# ZNF439 Zinc finger protein 439, Homo sapiens

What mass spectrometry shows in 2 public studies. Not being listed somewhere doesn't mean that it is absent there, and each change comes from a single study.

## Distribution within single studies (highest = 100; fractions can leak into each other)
• ALL-SIL cells 100, MOLT-4 cells 86, MHH-CALL-3 cells 83, HPB-ALL cells 80, down to TANOUE cells 16

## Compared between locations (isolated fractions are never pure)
• Homo sapiens | HepG2 cells vs PH5CH hepatocytes | 3.3-fold higher (n=3)
• Homo sapiens | HLE cells vs PH5CH hepatocytes | 3.4-fold higher (n=3)